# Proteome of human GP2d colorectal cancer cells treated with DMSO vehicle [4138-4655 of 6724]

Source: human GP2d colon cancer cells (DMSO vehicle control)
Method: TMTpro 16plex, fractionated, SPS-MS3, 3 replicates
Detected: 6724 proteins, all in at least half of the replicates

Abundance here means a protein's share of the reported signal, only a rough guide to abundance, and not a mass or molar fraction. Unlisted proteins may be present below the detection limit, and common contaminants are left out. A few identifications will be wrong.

Rank,Gene,Protein,Share (ppm)
4138,GANAB,Neutral alpha-glucosidase AB,25
4139,TYMS,Thymidylate synthase,25
4140,UTP18,U3 small nucleolar RNA-associated protein 18 homolog,25
4141,ISG15,Ubiquitin-like protein ISG15,25
4142,POLR1F,DNA-directed RNA polymerase I subunit RPA43,25
4143,RPF2,Ribosome production factor 2 homolog,25
4144,PLCD3,"1-phosphatidylinositol 4,5-bisphosphate phosphodiesterase delta-3",25
4145,IGSF8,Immunoglobulin superfamily member 8,25
4146,TNFAIP8,Tumor necrosis factor alpha-induced protein 8,25
4147,SUMF2,Inactive C-alpha-formylglycine-generating enzyme 2,25
4148,SURF4,Surfeit locus protein 4,25
4149,MRPL21,Large ribosomal subunit protein bL21m,25
4150,PARD6B,Partitioning defective 6 homolog beta,25
4151,NSL1,Kinetochore-associated protein NSL1 homolog,25
4152,NAXD,ATP-dependent (S)-NAD(P)H-hydrate dehydratase,25
4153,SETD1A,Histone-lysine N-methyltransferase SETD1A,25
4154,RREB1,Ras-responsive element-binding protein 1,25
4155,ELMO2,Engulfment and cell motility protein 2,25
4156,VPS39,Vam6/Vps39-like protein,25
4157,EP400,E1A-binding protein p400,24
4158,CDK5RAP1,Mitochondrial tRNA methylthiotransferase CDK5RAP1,24
4159,ZNF787,Zinc finger protein 787,24
4160,TANC2,Protein TANC2,24
4161,BAIAP2L1,BAR/IMD domain-containing adapter protein 2-like 1,24
4162,RPUSD4,"Pseudouridylate synthase RPUSD4, mitochondrial",24
4163,SREBF1,Sterol regulatory element-binding protein 1,24
4164,NLE1,Notchless protein homolog 1,24
4165,MSLN,Mesothelin,24
4166,ARHGAP10,Rho GTPase-activating protein 10,24
4167,NUDT6,Nucleoside diphosphate-linked moiety X motif 6,24
4168,TSEN54,tRNA-splicing endonuclease subunit Sen54,24
4169,COQ3,"Ubiquinone biosynthesis O-methyltransferase, mitochondrial",24
4170,CBL,E3 ubiquitin-protein ligase CBL,24
4171,MOB2,MOB kinase activator 2,24
4172,ARK2N,Protein ARK2N,24
4173,MECR,"Enoyl-[acyl-carrier-protein] reductase, mitochondrial",24
4174,METTL2B,tRNA N(3)-cytidine methyltransferase METTL2B,24
4175,ELP6,Elongator complex protein 6,24
4176,DUSP3,Dual specificity protein phosphatase 3,24
4177,RBM12B,RNA-binding protein 12B,24
4178,MYD88,Myeloid differentiation primary response protein MyD88,24
4179,DIABLO,Diablo IAP-binding mitochondrial protein,24
4180,SLC38A10,Solute carrier family 38 member 10,24
4181,GCFC2,Intron Large complex component GCFC2,24
4182,C15orf40,UPF0235 protein C15orf40,24
4183,MKRN2,E3 ubiquitin-protein ligase makorin-2,24
4184,NDUFS6,"NADH dehydrogenase [ubiquinone] iron-sulfur protein 6, mitochondrial",24
4185,NDUFB9,NADH dehydrogenase [ubiquinone] 1 beta subcomplex subunit 9,24
4186,ALAD,Delta-aminolevulinic acid dehydratase,24
4187,CCNB2,G2/mitotic-specific cyclin-B2,24
4188,KDM1B,Lysine-specific histone demethylase 2,24
4189,BABAM2,BRISC and BRCA1-A complex member 2,24
4190,RBM42,RNA-binding protein 42,24
4191,SMARCA2,SWI/SNF-related matrix-associated actin-dependent regulator of chromatin subfamily A member 2,24
4192,ATL1,Atlastin-1,24
4193,FMNL2/FMNL3,Formin-like protein 2,24
4194,INPP5K,Inositol polyphosphate 5-phosphatase K,24
4195,TMX2,Thioredoxin-related transmembrane protein 2,24
4196,AFTPH,Aftiphilin,24
4197,ERLEC1,Endoplasmic reticulum lectin 1,24
4198,PIAS4,E3 SUMO-protein ligase PIAS4,24
4199,DENND2D,DENN domain-containing protein 2D,24
4200,SEPTIN6,Septin-6,24
4201,BSPRY,B box and SPRY domain-containing protein,24
4202,TMEM230,Transmembrane protein 230,24
4203,SLC39A10,Zinc transporter ZIP10,24
4204,DEPTOR,DEP domain-containing mTOR-interacting protein,24
4205,MED15,Mediator of RNA polymerase II transcription subunit 15,24
4206,RAB24,Ras-related protein Rab-24,24
4207,DHX33,ATP-dependent RNA helicase DHX33,24
4208,TRAPPC9,Trafficking protein particle complex subunit 9,24
4209,ATRIP,ATR-interacting protein,24
4210,TBCC,Tubulin-specific chaperone C,24
4211,DCTN5,Dynactin subunit 5,24
4212,ARL6,ADP-ribosylation factor-like protein 6,24
4213,RPS7,Small ribosomal subunit protein eS7,23
4214,TMEM131,Transmembrane protein 131,23
4215,NCOR2,Nuclear receptor corepressor 2,23
4216,HMGCR,3-hydroxy-3-methylglutaryl-coenzyme A reductase,23
4217,SFXN3,Sideroflexin-3,23
4218,SCO2,"Protein SCO2 homolog, mitochondrial",23
4219,FAM161B,Protein FAM161B,23
4220,RLIG1,RNA ligase 1,23
4221,CTDSP1,Carboxy-terminal domain RNA polymerase II polypeptide A small phosphatase 1,23
4222,CDCA3,Cell division cycle-associated protein 3,23
4223,NUMB,Protein numb homolog,23
4224,ABHD17C,Alpha/beta hydrolase domain-containing protein 17C,23
4225,PRKD2,Serine/threonine-protein kinase D2,23
4226,FTSJ1,tRNA (cytidine(32)/guanosine(34)-2'-O)-methyltransferase,23
4227,IRGQ,Immunity-related GTPase family Q protein,23
4228,FBXL18,F-box/LRR-repeat protein 18,23
4229,TOR1AIP2,Torsin-1A-interacting protein 2,23
4230,HAUS2,HAUS augmin-like complex subunit 2,23
4231,STXBP1,Syntaxin-binding protein 1,23
4232,TNK1,Non-receptor tyrosine-protein kinase TNK1,23
4233,FRA10AC1,Protein FRA10AC1,23
4234,TUBGCP4,Gamma-tubulin complex component 4,23
4235,BCAR1,Breast cancer anti-estrogen resistance protein 1,23
4236,MLLT1,Protein ENL,23
4237,SMAP2,Stromal membrane-associated protein 2,23
4238,OTUD7B,OTU domain-containing protein 7B,23
4239,MORC3,MORC family CW-type zinc finger protein 3,23
4240,UBE2S,Ubiquitin-conjugating enzyme E2 S,23
4241,RAB11FIP5,Rab11 family-interacting protein 5,23
4242,FOXRED1,FAD-dependent oxidoreductase domain-containing protein 1,23
4243,NOL4L,Nucleolar protein 4-like,23
4244,UBE2R2,Ubiquitin-conjugating enzyme E2 R2,23
4245,TAOK2,Serine/threonine-protein kinase TAO2,23
4246,OCRL,Inositol polyphosphate 5-phosphatase OCRL,23
4247,POLR2H,"DNA-directed RNA polymerases I, II, and III subunit RPABC3",23
4248,EXOSC7,Exosome complex component RRP42,23
4249,DHPS,Deoxyhypusine synthase,23
4250,WIZ,Protein Wiz,23
4251,HSPG2,Basement membrane-specific heparan sulfate proteoglycan core protein,23
4252,GINS1,DNA replication complex GINS protein PSF1,23
4253,INTS12,Integrator complex subunit 12,23
4254,NXT1,NTF2-related export protein 1,23
4255,URGCP,Up-regulator of cell proliferation,23
4256,MARVELD3,MARVEL domain-containing protein 3,23
4257,LRRC42,Leucine-rich repeat-containing protein 42,23
4258,BAK1,Bcl-2 homologous antagonist/killer,23
4259,MCTS1,Malignant T-cell-amplified sequence 1,23
4260,TONSL,Tonsoku-like protein,23
4261,SDE2,Splicing regulator SDE2,23
4262,UBE2V2,Ubiquitin-conjugating enzyme E2 variant 2,23
4263,PHF8,Histone lysine demethylase PHF8,23
4264,PNISR,Arginine/serine-rich protein PNISR,23
4265,MGAT4A,"Alpha-1,3-mannosyl-glycoprotein 4-beta-N-acetylglucosaminyltransferase A",23
4266,UBXN6,UBX domain-containing protein 6,23
4267,PMS2,Mismatch repair endonuclease PMS2,23
4268,TMEM109,Voltage-gated monoatomic cation channel TMEM109,23
4269,PAAF1,Proteasomal ATPase-associated factor 1,23
4270,AKAP17A,A-kinase anchor protein 17A,23
4271,TOMM20,Mitochondrial import receptor subunit TOM20 homolog,23
4272,PTPMT1,Phosphatidylglycerophosphatase and protein-tyrosine phosphatase 1,23
4273,OSTF1,Osteoclast-stimulating factor 1,23
4274,HMGA2,High mobility group protein HMGI-C,23
4275,ZCCHC9,Zinc finger CCHC domain-containing protein 9,23
4276,PWP1,Periodic tryptophan protein 1 homolog,23
4277,GOPC,Golgi-associated PDZ and coiled-coil motif-containing protein,23
4278,SPATS2,Spermatogenesis-associated serine-rich protein 2,23
4279,SNIP1,Smad nuclear-interacting protein 1,23
4280,CEACAM1,Cell adhesion molecule CEACAM1,23
4281,SELENOF,Selenoprotein F,23
4282,ACTR5,Actin-related protein 5,22
4283,PPP4R3B,Serine/threonine-protein phosphatase 4 regulatory subunit 3B,22
4284,KIAA1143,Uncharacterized protein KIAA1143,22
4285,EHBP1L1,EH domain-binding protein 1-like protein 1,22
4286,WASHC2A,WASH complex subunit 2A,22
4287,TRMT10A,tRNA methyltransferase 10 homolog A,22
4288,SETD7,Histone-lysine N-methyltransferase SETD7,22
4289,PPP1R21,Protein phosphatase 1 regulatory subunit 21,22
4290,TRUB2,"Pseudouridylate synthase TRUB2, mitochondrial",22
4291,ICE2,Little elongation complex subunit 2,22
4292,STK4,Serine/threonine-protein kinase 4,22
4293,MBD2,Methyl-CpG-binding domain protein 2,22
4294,ORMDL3,ORM1-like protein 3,22
4295,VIRMA,Protein virilizer homolog,22
4296,PDCD2L,Programmed cell death protein 2-like,22
4297,CPPED1,Serine/threonine-protein phosphatase CPPED1,22
4298,CLN5,Bis(monoacylglycero)phosphate synthase CLN5,22
4299,PSME3IP1,PSME3-interacting protein,22
4300,PPP1CC,Serine/threonine-protein phosphatase PP1-gamma catalytic subunit,22
4301,SMARCAD1,SWI/SNF-related matrix-associated actin-dependent regulator of chromatin subfamily A containing DEAD/H box 1,22
4302,TMEM184C,Transmembrane protein 184C,22
4303,PHAX,Phosphorylated adapter RNA export protein,22
4304,DUSP12,Dual specificity protein phosphatase 12,22
4305,RETREG3,Reticulophagy regulator 3,22
4306,MTMR14,"Phosphatidylinositol-3,5-bisphosphate 3-phosphatase MTMR14",22
4307,RUSF1,RUS family member 1,22
4308,PTPN6,Tyrosine-protein phosphatase non-receptor type 6,22
4309,TUFT1,Tuftelin,22
4310,GPAM,"Glycerol-3-phosphate acyltransferase 1, mitochondrial",22
4311,CLCN3,H(+)/Cl(-) exchange transporter 3,22
4312,POLR3B,DNA-directed RNA polymerase III subunit RPC2,22
4313,NIT1,Deaminated glutathione amidase,22
4314,TMCO1,Calcium load-activated calcium channel,22
4315,BTBD1,BTB/POZ domain-containing protein 1,22
4316,PDE6D,"Retinal rod rhodopsin-sensitive cGMP 3',5'-cyclic phosphodiesterase subunit delta",22
4317,USP34,Ubiquitin carboxyl-terminal hydrolase 34,22
4318,KLHDC4,Kelch domain-containing protein 4,22
4319,UBE2B,Ubiquitin-conjugating enzyme E2 B,22
4320,RANBP9,Ran-binding protein 9,22
4321,IFRD2,Interferon-related developmental regulator 2,22
4322,CCDC138,Coiled-coil domain-containing protein 138,22
4323,CCDC50,Coiled-coil domain-containing protein 50,22
4324,GALNT6,Polypeptide N-acetylgalactosaminyltransferase 6,22
4325,PLEKHJ1,Pleckstrin homology domain-containing family J member 1,22
4326,ITM2B,Integral membrane protein 2B,22
4327,RPF1,Ribosome production factor 1,22
4328,MMTAG2,Multiple myeloma tumor-associated protein 2,22
4329,C8orf33,UPF0488 protein C8orf33,22
4330,CGAS,Cyclic GMP-AMP synthase,22
4331,S100A8,Protein S100-A8,22
4332,UBN1,Ubinuclein-1,22
4333,DDHD1,Phospholipase DDHD1,22
4334,USP1,Ubiquitin carboxyl-terminal hydrolase 1,22
4335,STXBP5,Syntaxin-binding protein 5,22
4336,VPS26C,Vacuolar protein sorting-associated protein 26C,22
4337,RBCK1,RanBP-type and C3HC4-type zinc finger-containing protein 1,22
4338,TTC13,Tetratricopeptide repeat protein 13,22
4339,ORC2,Origin recognition complex subunit 2,22
4340,NGRN,Neugrin,22
4341,ZCCHC17,Zinc finger CCHC domain-containing protein 17,22
4342,PLEKHA2,Pleckstrin homology domain-containing family A member 2,22
4343,RALGAPB,Ral GTPase-activating protein subunit beta,22
4344,MRPS26,Small ribosomal subunit protein mS26,22
4345,STAU2,Double-stranded RNA-binding protein Staufen homolog 2,22
4346,FBXO7,F-box only protein 7,22
4347,UBR7,Putative E3 ubiquitin-protein ligase UBR7,21
4348,ZWINT,Outer kinetochore KNL1 complex subunit ZWINT,21
4349,TOP3B,DNA topoisomerase 3-beta-1,21
4350,AP5M1,AP-5 complex subunit mu-1,21
4351,RANBP10,Ran-binding protein 10,21
4352,POLR1C,DNA-directed RNA polymerases I and III subunit RPAC1,21
4353,NDRG1,Protein NDRG1,21
4354,QTRT1,Queuine tRNA-ribosyltransferase catalytic subunit 1,21
4355,INTS5,Integrator complex subunit 5,21
4356,CUTA,Protein CutA,21
4357,TEP1,Telomerase protein component 1,21
4358,TARS3,"Threonine--tRNA ligase 2, cytoplasmic",21
4359,SPC25,Kinetochore protein Spc25,21
4360,COMMD9,COMM domain-containing protein 9,21
4361,FNBP4,Formin-binding protein 4,21
4362,PIK3R1,Phosphatidylinositol 3-kinase regulatory subunit alpha,21
4363,MUTYH,Adenine DNA glycosylase,21
4364,HELZ,Probable helicase with zinc finger domain,21
4365,LRCH3,DISP complex protein LRCH3,21
4366,GINS4,DNA replication complex GINS protein SLD5,21
4367,LIPG,Endothelial lipase,21
4368,MRPS14,Small ribosomal subunit protein uS14m,21
4369,NCBP2,Nuclear cap-binding protein subunit 2,21
4370,CCDC9,Coiled-coil domain-containing protein 9,21
4371,TUBB3,Tubulin beta-3 chain,21
4372,PNKD,Probable thioesterase PNKD,21
4373,TEX30,Testis-expressed protein 30,21
4374,ABCC4,ATP-binding cassette sub-family C member 4,21
4375,QPRT,Nicotinate-nucleotide pyrophosphorylase [carboxylating],21
4376,OTUD3,OTU domain-containing protein 3,21
4377,CBX2,Chromobox protein homolog 2,21
4378,PPM1L,Protein phosphatase 1L,21
4379,RSL24D1,Probable ribosome biogenesis protein RLP24,21
4380,GOLPH3L,Golgi phosphoprotein 3-like,21
4381,PFN2,Profilin,21
4382,FAR2,Fatty acyl-CoA reductase 2,21
4383,B3GNT2,"N-acetyllactosaminide beta-1,3-N-acetylglucosaminyltransferase 2",21
4384,CDCA8,Borealin,21
4385,CEP85,Centrosomal protein of 85 kDa,21
4386,DUSP23,Dual specificity protein phosphatase 23,21
4387,CAMKK1,Calcium/calmodulin-dependent protein kinase kinase 1,21
4388,OAS3,2'-5'-oligoadenylate synthase 3,21
4389,AZGP1,Zinc-alpha-2-glycoprotein,21
4390,MKNK1,MAP kinase-interacting serine/threonine-protein kinase 1,21
4391,MLLT3,Protein AF-9,21
4392,KATNA1,Katanin p60 ATPase-containing subunit A1,21
4393,REEP3,Receptor expression-enhancing protein 3,21
4394,METTL1,tRNA (guanine-N(7)-)-methyltransferase,21
4395,LDHD,"Probable D-lactate dehydrogenase, mitochondrial",21
4396,LYRM4,LYR motif-containing protein 4,21
4397,COPS7A,COP9 signalosome complex subunit 7a,21
4398,DDHD2,Triacylglycerol hydrolase DDHD2,21
4399,PDK2,"[Pyruvate dehydrogenase (acetyl-transferring)] kinase isozyme 2, mitochondrial",21
4400,IPMK,Inositol polyphosphate multikinase,21
4401,MPI,Mannose-6-phosphate isomerase,21
4402,MRPS24,Small ribosomal subunit protein uS3m,21
4403,ZFPL1,Zinc finger protein-like 1,21
4404,MAP7D1,MAP7 domain-containing protein 1,21
4405,STX7,Syntaxin-7,21
4406,INSR,Insulin receptor,21
4407,RWDD4,RWD domain-containing protein 4,21
4408,NCALD,Neurocalcin-delta,21
4409,HID1,Protein HID1,21
4410,DDA1,DET1- and DDB1-associated protein 1,20
4411,MEAF6,Chromatin modification-related protein MEAF6,20
4412,MIS12,Protein MIS12 homolog,20
4413,DCUN1D5,DCN1-like protein 5,20
4414,PSTPIP2,Proline-serine-threonine phosphatase-interacting protein 2,20
4415,ZBTB21,Zinc finger and BTB domain-containing protein 21,20
4416,RPP38,Ribonuclease P protein subunit p38,20
4417,TMEM209,Transmembrane protein 209,20
4418,SKI,Ski oncogene,20
4419,LMF2,Lipase maturation factor 2,20
4420,AIRIM,AFG2-interacting ribosome maturation factor,20
4421,USP16,Ubiquitin carboxyl-terminal hydrolase 16,20
4422,SLC35B2,Adenosine 3'-phospho 5'-phosphosulfate transporter 1,20
4423,L3MBTL2,Lethal(3)malignant brain tumor-like protein 2,20
4424,PPP3R1,Calcineurin subunit B type 1,20
4425,RDH16,Retinol dehydrogenase 16,20
4426,BRMS1L,Breast cancer metastasis-suppressor 1-like protein,20
4427,CHKA,Choline kinase alpha,20
4428,TDRD7,Tudor domain-containing protein 7,20
4429,CKMT2,"Creatine kinase S-type, mitochondrial",20
4430,POLR3F,DNA-directed RNA polymerase III subunit RPC6,20
4431,ZFYVE26,Zinc finger FYVE domain-containing protein 26,20
4432,NECTIN1,Nectin-1,20
4433,UBXN8,UBX domain-containing protein 8,20
4434,HLTF,Helicase-like transcription factor,20
4435,DCUN1D3,DCN1-like protein 3,20
4436,ZC3H4,Zinc finger CCCH domain-containing protein 4,20
4437,SLC25A46,Mitochondrial outer membrane protein SLC25A46,20
4438,ATP6V1C2,V-type proton ATPase subunit C 2,20
4439,HYPK,Huntingtin-interacting protein K,20
4440,UVRAG,UV radiation resistance-associated gene protein,20
4441,MAN1A1,"Mannosyl-oligosaccharide 1,2-alpha-mannosidase IA",20
4442,BIRC5,Baculoviral IAP repeat-containing protein 5,20
4443,SAAL1,Protein SAAL1,20
4444,ZNF574,Zinc finger protein 574,20
4445,LACTB,"Serine beta-lactamase-like protein LACTB, mitochondrial",20
4446,MOCOS,Molybdenum cofactor sulfurase,20
4447,DCAF11,DDB1- and CUL4-associated factor 11,20
4448,MBD4,Methyl-CpG-binding domain protein 4,20
4449,SERINC5,Serine incorporator 5,20
4450,BLTP3A,Bridge-like lipid transfer protein family member 3A,20
4451,RXRB,Retinoic acid receptor RXR-beta,20
4452,CCPG1,Cell cycle progression protein 1,20
4453,TYW1/TYW1B,S-adenosyl-L-methionine-dependent tRNA 4-demethylwyosine synthase TYW1,20
4454,KMT2A,Histone-lysine N-methyltransferase 2A,20
4455,SMC6,Structural maintenance of chromosomes protein 6,20
4456,TMEM186,Transmembrane protein 186,20
4457,MRS2,"Magnesium transporter MRS2 homolog, mitochondrial",20
4458,USP19,Ubiquitin carboxyl-terminal hydrolase 19,20
4459,OSBPL1A,Oxysterol-binding protein-related protein 1,20
4460,GID4,Glucose-induced degradation protein 4 homolog,20
4461,CEACAM5,Cell adhesion molecule CEACAM5,20
4462,LYSMD3,LysM and putative peptidoglycan-binding domain-containing protein 3,20
4463,HAX1,HCLS1-associated protein X-1,20
4464,SNRPC,U1 small nuclear ribonucleoprotein C,20
4465,ZNF687,Zinc finger protein 687,20
4466,OSBPL5,Oxysterol-binding protein-related protein 5,20
4467,RPP40,Ribonuclease P protein subunit p40,20
4468,LPCAT4,Lysophospholipid acyltransferase LPCAT4,20
4469,ATG2A,Autophagy-related protein 2 homolog A,20
4470,CREB1,Cyclic AMP-responsive element-binding protein 1,20
4471,DAB2IP,Disabled homolog 2-interacting protein,20
4472,SCAMP2,Secretory carrier-associated membrane protein 2,20
4473,SMN1,Survival motor neuron protein,19
4474,IRS2,Insulin receptor substrate 2,19
4475,PHC2,Polyhomeotic-like protein 2,19
4476,DDT/DDTL,D-dopachrome decarboxylase,19
4477,ITPK1,Inositol-tetrakisphosphate 1-kinase,19
4478,RIPK2,Receptor-interacting serine/threonine-protein kinase 2,19
4479,TRAPPC13,Trafficking protein particle complex subunit 13,19
4480,EMC4,ER membrane protein complex subunit 4,19
4481,RALGAPA2,Ral GTPase-activating protein subunit alpha-2,19
4482,TSPYL1,Testis-specific Y-encoded-like protein 1,19
4483,POLE,DNA polymerase epsilon catalytic subunit A,19
4484,KIAA2013,Uncharacterized protein KIAA2013,19
4485,LRRC75A,Leucine-rich repeat-containing protein 75A,19
4486,SNF8,Vacuolar-sorting protein SNF8,19
4487,FHL3,Four and a half LIM domains protein 3,19
4488,C5orf22,UPF0489 protein C5orf22,19
4489,TCF20,Transcription factor 20,19
4490,HSCB,Iron-sulfur cluster co-chaperone protein HscB,19
4491,C16orf87,UPF0547 protein C16orf87,19
4492,SKA3,Spindle and kinetochore-associated protein 3,19
4493,VPS13D,Intermembrane lipid transfer protein VPS13D,19
4494,MAPRE3,Microtubule-associated protein RP/EB family member 3,19
4495,CAST,Calpastatin,19
4496,MOB3A,MOB kinase activator 3A,19
4497,HPCAL1/HPCA,Hippocalcin-like protein 1,19
4498,C18orf21,UPF0711 protein C18orf21,19
4499,ARL5A,ADP-ribosylation factor-like protein 5A,19
4500,FOXP4,Forkhead box protein P4,19
4501,MTCL2,Microtubule cross-linking factor 2,19
4502,EED,Polycomb protein EED,19
4503,DPY19L1,Protein C-mannosyl-transferase DPY19L1,19
4504,ARFGEF3,Brefeldin A-inhibited guanine nucleotide-exchange protein 3,19
4505,MSH6,DNA mismatch repair protein Msh6,19
4506,PPP1R12C,Protein phosphatase 1 regulatory subunit 12C,19
4507,SFXN5,Sideroflexin-5,19
4508,MRPL41,Large ribosomal subunit protein mL41,19
4509,ETNK1,Ethanolamine kinase 1,19
4510,SLC19A1,Reduced folate transporter,19
4511,ANAPC2,Anaphase-promoting complex subunit 2,19
4512,UQCC1,Ubiquinol-cytochrome c reductase complex assembly factor 1,19
4513,CKAP2,Cytoskeleton-associated protein 2,19
4514,PPP2CB,Serine/threonine-protein phosphatase 2A catalytic subunit beta isoform,19
4515,UBQLN2,Ubiquilin-2,19
4516,ITGB5,Integrin beta-5,19
4517,MOCS2,Molybdopterin synthase catalytic subunit,19
4518,ASF1A,Histone chaperone ASF1A,19
4519,PIGK,GPI-anchor transamidase,19
4520,KNSTRN,Small kinetochore-associated protein,19
4521,RAMAC/RAMACL,RNA guanine-N7 methyltransferase activating subunit,19
4522,PCDH1,Protocadherin-1,19
4523,RAD18,E3 ubiquitin-protein ligase RAD18,19
4524,RRAGC,Ras-related GTP-binding protein C,19
4525,NAGA,Alpha-N-acetylgalactosaminidase,19
4526,FBXO22,F-box only protein 22,19
4527,NEU1,Sialidase-1,19
4528,PNKP,Bifunctional polynucleotide phosphatase/kinase,19
4529,EXOSC5,Exosome complex component RRP46,19
4530,TCEA3,Transcription elongation factor A protein 3,19
4531,SMAD2,Mothers against decapentaplegic homolog 2,19
4532,MED8,Mediator of RNA polymerase II transcription subunit 8,19
4533,HMGN4,High mobility group nucleosome-binding domain-containing protein 4,19
4534,OSBPL2,Oxysterol-binding protein-related protein 2,19
4535,ADGRG1,Adhesion G-protein coupled receptor G1,19
4536,CASC3,Protein CASC3,19
4537,ZMYM4,Zinc finger MYM-type protein 4,19
4538,HGH1,Protein HGH1 homolog,19
4539,PLIN2,Perilipin-2,19
4540,CHD8,Chromodomain-helicase-DNA-binding protein 8,19
4541,RBKS,Ribokinase,19
4542,PDCL,Phosducin-like protein,19
4543,SLC38A1,Sodium-coupled neutral amino acid symporter 1,19
4544,NAB2,NGFI-A-binding protein 2,19
4545,TFDP1,Transcription factor Dp-1,19
4546,NR2F2/NR2F1,COUP transcription factor 2,19
4547,THADA,tRNA (32-2'-O)-methyltransferase regulator THADA,19
4548,WDFY1,WD repeat and FYVE domain-containing protein 1,18
4549,TMEM106B,Transmembrane protein 106B,18
4550,CFAP36,Cilia- and flagella-associated protein 36,18
4551,ELL,RNA polymerase II elongation factor ELL,18
4552,ATP11C,Phospholipid-transporting ATPase IG,18
4553,POLR3C,DNA-directed RNA polymerase III subunit RPC3,18
4554,S100A16,Protein S100-A16,18
4555,ZFP36L1,mRNA decay activator protein ZFP36L1,18
4556,TSEN34,tRNA-splicing endonuclease subunit Sen34,18
4557,PPM1F,Protein phosphatase 1F,18
4558,EDEM3,ER degradation-enhancing alpha-mannosidase-like protein 3,18
4559,ARHGEF11,Rho guanine nucleotide exchange factor 11,18
4560,CLK3,Dual specificity protein kinase CLK3,18
4561,PTCD2,"Pentatricopeptide repeat-containing protein 2, mitochondrial",18
4562,NMRK1,Nicotinamide riboside kinase 1,18
4563,MAGED1,Melanoma-associated antigen D1,18
4564,PLA2G15,Lysosomal phospholipase A and acyltransferase,18
4565,ARID3A,AT-rich interactive domain-containing protein 3A,18
4566,MLXIP,MLX-interacting protein,18
4567,WIPI2,WD repeat domain phosphoinositide-interacting protein 2,18
4568,SNRPF,Small nuclear ribonucleoprotein F,18
4569,MAP4K3,Mitogen-activated protein kinase kinase kinase kinase 3,18
4570,DAAM1,Disheveled-associated activator of morphogenesis 1,18
4571,DGUOK,"Deoxyguanosine kinase, mitochondrial",18
4572,GATC,"Glutamyl-tRNA(Gln) amidotransferase subunit C, mitochondrial",18
4573,HIKESHI,Protein Hikeshi,18
4574,PRKCZ,Protein kinase C zeta type,18
4575,VPS26B,Vacuolar protein sorting-associated protein 26B,18
4576,TTC27,Tetratricopeptide repeat protein 27,18
4577,CEP41,Centrosomal protein of 41 kDa,18
4578,PYCR3,Pyrroline-5-carboxylate reductase 3,18
4579,RILPL1,RILP-like protein 1,18
4580,NTAN1,Protein N-terminal asparagine amidohydrolase,18
4581,ERI1,3'-5' exoribonuclease 1,18
4582,RHOB,Rho-related GTP-binding protein RhoB,18
4583,GRB7,Growth factor receptor-bound protein 7,18
4584,MTRR,Methionine synthase reductase,18
4585,PAXIP1,PAX-interacting protein 1,18
4586,KDELR1/KDELR2,ER lumen protein-retaining receptor 1,18
4587,LENG8,Leukocyte receptor cluster member 8,18
4588,QPCTL,Glutaminyl-peptide cyclotransferase-like protein,18
4589,BRMS1,Breast cancer metastasis-suppressor 1,18
4590,FARP1,"FERM, ARHGEF and pleckstrin domain-containing protein 1",18
4591,ATG4B,Cysteine protease ATG4B,18
4592,THOC7,THO complex subunit 7,18
4593,CARD19,Caspase recruitment domain-containing protein 19,18
4594,COL6A1,Collagen alpha-1(VI) chain,18
4595,BAG4,BAG family molecular chaperone regulator 4,18
4596,EZH2,Histone-lysine N-methyltransferase EZH2,18
4597,YJU2,Splicing factor YJU2,18
4598,CAP2,Adenylyl cyclase-associated protein 2,18
4599,PDCD2,Programmed cell death protein 2,18
4600,MIOS,GATOR2 complex protein MIOS,18
4601,MAD2L1BP,MAD2L1-binding protein,18
4602,HMG20B,SWI/SNF-related matrix-associated actin-dependent regulator of chromatin subfamily E member 1-related,18
4603,ELOB,Elongin-B,18
4604,NAT1,Arylamine N-acetyltransferase 1,18
4605,MPHOSPH6,M-phase phosphoprotein 6,17
4606,HSP90AB4P,Putative heat shock protein HSP 90-beta 4,17
4607,PUM1,Pumilio homolog 1,17
4608,PRKCA,Protein kinase C alpha type,17
4609,MRPL54,Large ribosomal subunit protein mL54,17
4610,SLC9A2,Sodium/hydrogen exchanger 2,17
4611,DPH2,2-(3-amino-3-carboxypropyl)histidine synthase subunit 2,17
4612,TRAPPC2L,Trafficking protein particle complex subunit 2-like protein,17
4613,ARHGAP8,Rho GTPase-activating protein 8,17
4614,MLF2,Myeloid leukemia factor 2,17
4615,PI4KB,Phosphatidylinositol 4-kinase beta,17
4616,CCNH,Cyclin-H,17
4617,CLDND1,Claudin domain-containing protein 1,17
4618,GALT,Galactose-1-phosphate uridylyltransferase,17
4619,GLUL,Glutamine synthetase,17
4620,MGAT4B,"Alpha-1,3-mannosyl-glycoprotein 4-beta-N-acetylglucosaminyltransferase B",17
4621,MST1R,Macrophage-stimulating protein receptor,17
4622,STK32C,Serine/threonine-protein kinase 32C,17
4623,C4orf33,UPF0462 protein C4orf33,17
4624,RWDD1,RWD domain-containing protein 1,17
4625,ANAPC10,Anaphase-promoting complex subunit 10,17
4626,NKIRAS2,NF-kappa-B inhibitor-interacting Ras-like protein 2,17
4627,VPS72,Vacuolar protein sorting-associated protein 72 homolog,17
4628,AKT2,RAC-beta serine/threonine-protein kinase,17
4629,KIF3A,Kinesin-like protein KIF3A,17
4630,FADD,FAS-associated death domain protein,17
4631,RPP14,Ribonuclease P protein subunit p14,17
4632,FHIP1B,FHF complex subunit HOOK-interacting protein 1B,17
4633,CLP1,Polyribonucleotide 5'-hydroxyl-kinase Clp1,17
4634,ULBP3,UL16-binding protein 3,17
4635,MASTL,Serine/threonine-protein kinase greatwall,17
4636,CRIP1,Cysteine-rich protein 1,17
4637,OSBPL8,Oxysterol-binding protein-related protein 8,17
4638,PXK,PX domain-containing protein kinase-like protein,17
4639,PIP4K2B,Phosphatidylinositol 5-phosphate 4-kinase type-2 beta,17
4640,GNG12,Guanine nucleotide-binding protein G(I)/G(S)/G(O) subunit gamma-12,17
4641,E2F5,Transcription factor E2F5,17
4642,ARPP19,cAMP-regulated phosphoprotein 19,17
4643,FUT3/FUT6/FUT5,3-galactosyl-N-acetylglucosaminide 4-alpha-L-fucosyltransferase FUT3,17
4644,TMEM245,Transmembrane protein 245,17
4645,ALG9,"Alpha-1,2-mannosyltransferase ALG9",17
4646,OPTN,Optineurin,17
4647,HIF1AN,Hypoxia-inducible factor 1-alpha inhibitor,17
4648,CENPO,Centromere protein O,17
4649,HSD17B8,(3R)-3-hydroxyacyl-CoA dehydrogenase,17
4650,PPP2R3A,Serine/threonine-protein phosphatase 2A regulatory subunit B'' subunit alpha,17
4651,TRAPPC5,Trafficking protein particle complex subunit 5,17
4652,PLEKHF2,Pleckstrin homology domain-containing family F member 2,17
4653,SARAF,Store-operated calcium entry-associated regulatory factor,17
4654,CPLX1,Complexin-1,17
4655,NUDT1,Oxidized purine nucleoside triphosphate hydrolase,17